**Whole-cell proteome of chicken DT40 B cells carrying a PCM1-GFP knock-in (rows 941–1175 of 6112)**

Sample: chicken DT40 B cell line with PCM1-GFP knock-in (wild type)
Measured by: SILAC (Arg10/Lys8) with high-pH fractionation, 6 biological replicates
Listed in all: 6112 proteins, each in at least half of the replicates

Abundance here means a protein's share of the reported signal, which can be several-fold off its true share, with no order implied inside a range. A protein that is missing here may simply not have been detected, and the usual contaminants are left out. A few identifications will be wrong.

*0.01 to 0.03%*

| gene or accession | accession | protein |
| --- | --- | --- |
| A0A1D5NXS3 | A0A1D5NXS3 | Isoform of A0A1D5PHG4, Uncharacterized protein |
| A0A1D5NXZ5 | A0A1D5NXZ5 | Isoform of A0A1D5P900, Uncharacterized protein |
| A0A1D5P7W0 | A0A1D5P7W0 | Uncharacterized protein |
| A0A1D5P7X3 | A0A1D5P7X3 | Isoform of A0A1D5NXJ9, Uncharacterized protein |
| A0A1D5PB89 | A0A1D5PB89 | Isoform of A0A1D5NUH2, Serine hydroxymethyltransferase |
| A0A1D5PBD2 | A0A1D5PBD2 | Uncharacterized protein |
| A0A1D5PD53 | A0A1D5PD53 | Uncharacterized protein |
| A0A1D5PDW3 | A0A1D5PDW3 | Family with sequence similarity 107 member B |
| A0A1D5PHH8 | A0A1D5PHH8 | Uncharacterized protein |
| A0A1D5PMZ9 | A0A1D5PMZ9 | Uncharacterized protein |
| A0A1D5PT04 | A0A1D5PT04 | Isoform of A0A1D5PIN3, Uncharacterized protein |
| A0A1D5PZY5 | A0A1D5PZY5 | Uncharacterized protein |
| A0A1L1RMH8 | A0A1L1RMH8 | Uncharacterized protein |
| A0A1L1RQF3 | A0A1L1RQF3 | Uncharacterized protein |
| A0A1L1RY76 | A0A1L1RY76 | Uncharacterized protein |
| ACADS | Q5ZL56 | Putative uncharacterized protein |
| ACOT7 | A0A1D5P097 | Isoform of A0A1D5PR24, Uncharacterized protein |
| ACSBG2 | Q5ZKR7 | Long-chain-fatty-acid--CoA ligase ACSBG2 |
| AHCYL2 | A0A1L1RS05 | Isoform of A0A1D5P9U4, Adenosylhomocysteinase |
| AKAP1 | E1C1N8 | Uncharacterized protein |
| AP1M1 | Q5ZMG7 | Uncharacterized protein |
| ARF5 | F1NGS7 | Isoform of P49702, ADP-ribosylation factor 5 |
| ARHGEF6 | Q5ZLR6 | Rho guanine nucleotide exchange factor 6 |
| ARID1A | A0A1D5NZ44 | Uncharacterized protein |
| ARPC1B | Q5ZI99 | Isoform of Q5ZI99, Uncharacterized protein |
| ATRX | E1C8H5 | Uncharacterized protein |
| BCAP29 | E1C310 | Uncharacterized protein |
| C12ORF10 | A0A1L1RZ98 | Isoform of A0A1D5P0D2, Uncharacterized protein |
| C1H21ORF33 | F1NT93 | Uncharacterized protein |
| C5H14ORF166 | A0A1D5P7R1 | RNA transcription, translation and transport factor protein |
| CAPZA1 | P13127 | F-actin-capping protein subunit alpha-1 |
| CBX5 | A0A1D5NZ92 | Uncharacterized protein |
| CCDC134 | E1BVM7 | Uncharacterized protein |
| CCDC47 | F1NL71 | Uncharacterized protein |
| CCDC86 | A0A1D5PEN7 | Uncharacterized protein |
| CDC2L1 | F1NJL5 | Isoform of A0A1D5NZU4, Uncharacterized protein |
| CDK5RAP3 | A0A1D5PA36 | Uncharacterized protein |
| cdk6 | Q90771 | Cyclin-dependent kinase |
| CIAPIN1 | Q5ZJA2 | Anamorsin |
| CIRBP | Q5ZLU8 | Isoform of Q5ZLU8, Uncharacterized protein |
| CLASP1 | A0A1D5NYY2 | Uncharacterized protein |
| CLINT1 | F1NPP8 | Uncharacterized protein |
| CLNS1A | F1NYD4 | Uncharacterized protein |
| COPS3 | Q5ZJF1 | COP9 signalosome complex subunit 3 |
| CPSF6 | Q5ZL34 | Cleavage and polyadenylation specificity factor subunit 6 |
| CRELD2 | E1BQM1 | Uncharacterized protein |
| CTBP1 | Q5ZIZ6 | Uncharacterized protein |
| CTSC | A0A1L1RK36 | Isoform of F1NWG2, Uncharacterized protein |
| CUL4B | A0A1D5P7M3 | Uncharacterized protein |
| CYB5B | F1NSI3 | Isoform of A0A1L1RK14, Uncharacterized protein |
| CYP20A1 | F1NUG2 | Uncharacterized protein |
| DAP3 | A0A1D5PRS6 | Uncharacterized protein |
| DDX27 | F1NQV5 | Uncharacterized protein |
| DDX42 | Q5F485 | ATP-dependent RNA helicase DDX42 |
| DDX47 | Q5ZLB0 | Uncharacterized protein |
| DIS3 | A0A1D5NYV3 | Isoform of E1BXX6, Uncharacterized protein |
| DNAJA4 | A0A1D5NYA8 | Uncharacterized protein |
| DNAJC13 | A0A1D5PM56 | Uncharacterized protein |
| E1BZC7 | E1BZC7 | Uncharacterized protein |
| E1C2C2 | E1C2C2 | Uncharacterized protein |
| E1C2H4 | E1C2H4 | Uncharacterized protein |
| E1C3X1 | E1C3X1 | Uncharacterized protein |
| E1C4D9 | E1C4D9 | Isoform of A0A1D5NZE6, MICOS complex subunit |
| EIF3K | A0A1L1RL62 | Isoform of A0A1D5P5T1, Eukaryotic translation initiation factor 3 subunit K |
| EMC2 | A0A1D5NVZ7 | Uncharacterized protein |
| ERP44 | E1BSL7 | Uncharacterized protein |
| ETFDH | A0A1L1RS76 | Isoform of F1NY29, Uncharacterized protein |
| F1N993 | F1N993 | Uncharacterized protein |
| F1NF80 | F1NF80 | Uncharacterized protein |
| F1P2G2 | F1P2G2 | Isoform of A0A1D5PD59, Uncharacterized protein |
| F1P5A5 | F1P5A5 | Uncharacterized protein |
| F1P5V4 | F1P5V4 | Uncharacterized protein |
| FNBP1 | A0A1D5NV97 | Isoform of E1BYF8, Uncharacterized protein |
| FXR1 | Q5F3S6 | Isoform of A0A1D5PDA7, Uncharacterized protein |
| GAR1 | E1C818 | H/ACA ribonucleoprotein complex subunit |
| GCLC | F1NQZ9 | Uncharacterized protein |
| GFPT1 | A0A1D5PXH4 | Isoform of Q5ZIG5, Uncharacterized protein |
| Gga.1237 | A0A1L1RME0 | THO complex subunit 1 |
| Gga.12637 | E1C7Z0 | Isoform of A0A1D5NXC2, Uncharacterized protein |
| Gga.29828 | Q5F3R6 | Uncharacterized protein |
| Gga.9987 | A0A1D5P7X9 | Cytochrome b-c1 complex subunit 7 |
| GILT | K7XM59 | Interferon-gamma-inducible lysosomal thiol reductase |
| GLO1 | F1N9Q2 | Lactoylglutathione lyase |
| GNAO1 | E1C347 | Uncharacterized protein |
| GSS | F1NLE4 | Glutathione synthetase |
| GTPBP4 | Q5ZM18 | Nucleolar GTP-binding protein 1 |
| HBB | P02112 | Hemoglobin subunit beta |
| HDAC1 | P56517 | Histone deacetylase 1 |
| HIBCH | Q5ZJ60 | 3-hydroxyisobutyryl-CoA hydrolase, mitochondrial |
| HM13 | A0A1D5PK00 | Isoform of F1NXN9, Uncharacterized protein |
| HN1 | I7LRG5 | Isoform of A0A1D5PLS8, HN1 |
| HNRNPA0 | F1NCI5 | Uncharacterized protein |
| ICT1 | F1NND9 | Uncharacterized protein |
| IDE | A0A1D5P4Q6 | Uncharacterized protein |
| IDH3B | A0A1D5P9I3 | Isoform of A0A1D5P9I3, Isocitrate dehydrogenase |
| IKBKAP | F1P5L4 | Elongator complex protein 1 |
| INCENP | F1NSZ1 | Isoform of P53352, Inner centromere protein |
| INPP5B | A0A1D5PXF3 | Isoform of F1NLK6, Uncharacterized protein |
| ITPA | F1NLH9 | Inosine triphosphate pyrophosphatase |
| KHDRBS1 | Q8UUW7 | KH domain-containing, RNA-binding, signal transduction-associated protein 1 |
| KIAA0100 | A0A1D5P367 | Isoform of F1NMK5, Uncharacterized protein |
| KIF4 | Q90640 | Chromosome-associated kinesin KIF4 |
| KPNA2 | A0A1L1RX89 | Isoform of A0A1L1RX89, Importin subunit alpha |
| KPNA3 | F1NV68 | Importin subunit alpha |
| LARP4B | F1P1X0 | Uncharacterized protein |
| LIG1 | A0A1L1RNF8 | Uncharacterized protein |
| LIMD2 | A0A1D5NWB1 | Isoform of A0A1D5PTU2, Uncharacterized protein |
| LOC100858156 | A0A1D5P888 | Isoform of A0A1D5PP36, Serine/threonine-protein phosphatase |
| LOC100858304 | A0A1D5NUZ0 | NSF attachment protein alpha |
| LOC100859056 | A0A1D5NZQ0 | Isoform of A0A1D5PJR6, Uncharacterized protein |
| LOC101751023 | A0A1D5PFA9 | Isocitrate dehydrogenase |
| LOC418170 | E1BVD1 | aldose reductase |
| LSM4 | E1C4H6 | Uncharacterized protein |
| LUC7L2 | Q5ZLW7 | Isoform of A0A1D5PE09, Uncharacterized protein |
| LYPLA1 | A0A1D5P263 | Isoform of A0A1D5P263, Uncharacterized protein |
| MAPK1 | Q8UWG6 | Mitogen-activated protein kinase |
| METAP1 | Q5ZIM5 | Methionine aminopeptidase 1 |
| MRPS27 | A0A1L1RK03 | Uncharacterized protein |
| MRPS35 | A0A1D5P7Q3 | Uncharacterized protein |
| MRPS5 | F1NYZ1 | Uncharacterized protein |
| MRPS7 | Q5ZMU0 | Small ribosomal subunit protein uS7m |
| MRPS9 | A0A1D5P607 | Uncharacterized protein |
| MST4 | Q5ZMA7 | Uncharacterized protein |
| MTPN | Q91955 | Myotrophin |
| MTX2 | E1BVN1 | Isoform of A0A1L1RNR7, Uncharacterized protein |
| NAA25 | A0A1D5P768 | Uncharacterized protein |
| NAA50 | A0A1D5NYR0 | Isoform of A0A1D5PFG1, Uncharacterized protein |
| NBAS | A0A1D5P365 | Uncharacterized protein |
| NCAPH | A0A1D5P3B2 | Condensin complex subunit 2 |
| NCBP1 | Q5ZJZ6 | Nuclear cap-binding protein subunit 1 |
| NCLN | Q5ZJH2 | BOS complex subunit NCLN |
| NDUFV2 | A0A1D5PI06 | Uncharacterized protein |
| NMRAL1 | Q5ZID0 | NmrA-like family domain-containing protein 1 |
| NMT1 | A0A1L1RKT0 | Isoform of A0A1L1RKT0, Glycylpeptide N-tetradecanoyltransferase |
| NOL7 | A0A1L1RR14 | Isoform of A0A1D5NZZ8, Uncharacterized protein |
| NOP2 | A0A1D5PWL1 | Uncharacterized protein |
| NT5C2 | Q5ZIZ4 | Cytosolic purine 5'-nucleotidase |
| NUDCD1 | A0A1D5PBW1 | Uncharacterized protein |
| NUP54 | A0A1L1RVY5 | Isoform of F1NZ34, Uncharacterized protein |
| NUTF2 | F1NLL4 | Uncharacterized protein |
| OGDH | Q5ZJA7 | Isoform of Q5ZJA7, Uncharacterized protein |
| OPA1 | Q5F499 | Dynamin-like GTPase OPA1, mitochondrial |
| OSTF1 | Q5ZJJ9 | Osteoclast-stimulating factor 1 |
| PCCA | F1P0M2 | Uncharacterized protein |
| PCNP | F1NMQ3 | Uncharacterized protein |
| PDCD5 | E1BXI3 | Uncharacterized protein |
| PDXK | F1NKE8 | Uncharacterized protein |
| PFN2 | Q5ZL50 | Profilin |
| PGP | Q5F4B1 | Glycerol-3-phosphate phosphatase |
| PITPNB | A0A1D5PH03 | Isoform of F1NGH1, Uncharacterized protein |
| PMPCB | F1P3S2 | Uncharacterized protein |
| PNPT1 | A0A1D5NZ09 | Uncharacterized protein |
| POLR1A | A0A1D5NY28 | DNA-directed RNA polymerase subunit |
| POLR1C | A0A1D5PP80 | Isoform of A0A1D5P3W3, Uncharacterized protein |
| POLR2C | E1BV97 | Uncharacterized protein |
| PPIE | A0A1D5PKT2 | Isoform of A0A1D5PDE7, Peptidyl-prolyl cis-trans isomerase E |
| PPIH | E1BXG0 | Peptidyl-prolyl cis-trans isomerase |
| PPIL1 | A0A1D5PW44 | Isoform of A0A1D5PW44, Peptidyl-prolyl cis-trans isomerase |
| PPP1R12A | A0A1D5PPA0 | Isoform of Q90623, Protein phosphatase 1 regulatory subunit |
| PPP2CA | P48463 | Serine/threonine-protein phosphatase 2A catalytic subunit alpha isoform |
| PPP4R3A | F1NPW9 | Uncharacterized protein |
| PPP6R2 | A0A1D5P3R3 | Uncharacterized protein |
| PRKCB | A0A1D5PCZ1 | Isoform of A0A1D5PUY5, Protein kinase C |
| PROSC | E1C516 | Uncharacterized protein |
| PRPF3 | Q5ZJ85 | U4/U6 small nuclear ribonucleoprotein Prp3 |
| PRPSAP2 | Q5ZL26 | Phosphoribosyl pyrophosphate synthase-associated protein 2 |
| PSMB2 | R4GLB3 | Isoform of R4GLB3, Uncharacterized protein |
| PSMD5 | F1NKW9 | Uncharacterized protein |
| PTPN11 | Q90687 | Tyrosine-protein phosphatase non-receptor type 11 |
| PTPRF | A0A1D5PTH8 | Isoform of A0A1D5NWI8, Uncharacterized protein |
| PUM1 | Q2VB19 | Pumilio homolog 1 |
| RAB1A | A0A1D5PE33 | Uncharacterized protein |
| RAC2 | Q5F337 | Uncharacterized protein |
| RAD23B | F1N9B7 | Uncharacterized protein |
| RAE1 | E1C7F8 | Uncharacterized protein |
| rbf | Q9YH14 | Progesterone receptor binding protein |
| RBM19 | F1P1R2 | Uncharacterized protein |
| RBM22 | Q5ZM16 | Pre-mRNA-splicing factor RBM22 |
| REEP5 | A0A1D5PN45 | Isoform of E1BZN6, Receptor expression-enhancing protein |
| RNF20 | Q5ZLS3 | E3 ubiquitin-protein ligase BRE1A |
| RNMT | E1BYM1 | mRNA cap guanine-N7 methyltransferase |
| RPAP3 | Q5ZKQ3 | RNA polymerase II-associated protein 3 |
| RPL34 | A0A1L1S0X5 | Isoform of A0A1L1S0X5, Uncharacterized protein |
| RPL9 | A0A1D5NVI1 | Uncharacterized protein |
| SAFB2 | H9KZ12 | Uncharacterized protein |
| SAMHD1 | Q5ZJL9 | Deoxynucleoside triphosphate triphosphohydrolase SAMHD1 |
| SCLY | E1BZJ9 | Uncharacterized protein |
| SEC16A | F1NZ85 | Uncharacterized protein |
| SEC24A | E1BSA7 | Uncharacterized protein |
| SEC63 | E1C0C3 | Uncharacterized protein |
| SEPT2 | E1C3D2 | Septin-2 |
| SLC25A5 | F1NJ10 | Uncharacterized protein |
| SMARCD2 | A0A1D5P116 | Uncharacterized protein |
| SMPD3 | A0A1D5NWP1 | Uncharacterized protein |
| SNRNP40 | F1NUK8 | Uncharacterized protein |
| SNRPD3 | Q5ZL58 | Uncharacterized protein |
| SPCS3 | P28687 | Signal peptidase complex subunit 3 |
| SRPK1 | A0A1D5PFV9 | Uncharacterized protein |
| SRPRA | A0A1D5NWQ3 | Uncharacterized protein |
| SRRM1 | Q5ZMJ9 | Serine/arginine repetitive matrix protein 1 |
| SRSF11 | Q5ZJ42 | Uncharacterized protein |
| STAG2 | A0A1D5PY29 | Isoform of E1BSU3, Uncharacterized protein |
| STAT3 | Q6DV79 | Signal transducer and activator of transcription 3 |
| STAT5B | B9VVJ4 | Isoform of A0A1D5P4U6, Signal transducer and activator of transcription |
| SUMO1 | Q8QGH2 | Small ubiquitin-related modifier 1 |
| SYK | F1N9Y5 | Tyrosine-protein kinase SYK |
| TFEB | A0A1D5NZC5 | Uncharacterized protein |
| THOC2 | E1BSI5 | Isoform of A0A1D5PRL3, THO complex 2 |
| TIA1 | A0A1L1RXF5 | Isoform of F1NY49, Uncharacterized protein |
| TMED7 | R4GGM5 | Uncharacterized protein |
| TMEM168 | E1BXX0 | Uncharacterized protein |
| TMSB4X | R4GF71 | Uncharacterized protein |
| TMX4 | R4GFY2 | Uncharacterized protein |
| TNRC6B | E1BQG1 | Uncharacterized protein |
| TP53 | P10360 | Cellular tumor antigen p53 |
| TPTE2 | E1BUX1 | Uncharacterized protein |
| TRABD | A0A1D5NX84 | Isoform of A0A1D5NX84, Uncharacterized protein |
| TRMT1L | A0A1D5PG21 | Uncharacterized protein |
| TXNDC12 | F1NLC7 | Uncharacterized protein |
| TXNL1 | A0A1D5P763 | Isoform of A0A1D5NUH1, Uncharacterized protein |
| TXNRD3 | A0A1D5PL53 | Isoform of A0A1D5NVZ3, Uncharacterized protein |
| UBE2D2 | A0A1D5PZH2 | Isoform of A0A1D5P0Q4, Uncharacterized protein |
| UBQLN4 | A0A1D5P624 | Uncharacterized protein |
| UBTF | A0A1D5PP71 | Isoform of A0A1D5P0C5, Uncharacterized protein |
| UFM1 | Q5ZMK7 | Ubiquitin-fold modifier 1 |
| UNC45A | A0A1D5P9T4 | Isoform of A0A1D5PEF5, Uncharacterized protein |
| UTP20 | E1BVC5 | Uncharacterized protein |
| UTP6 | Q5ZI50 | Isoform of Q5ZI50, Uncharacterized protein |
| WARS | E1C2Z5 | Tryptophan--tRNA ligase, cytoplasmic |
| WDR43 | A0A1D5P6N1 | Uncharacterized protein |
| WDR44 | E1C1F5 | Uncharacterized protein |
| WTAP | E1BV94 | Uncharacterized protein |
| XPOT | E1C593 | Uncharacterized protein |
| ZC3H14 | Q5F3Z9 | Zinc finger CCCH domain-containing protein 14 |
| ZC3H15 | Q5H7N8 | Zinc finger CCCH domain-containing protein 15 |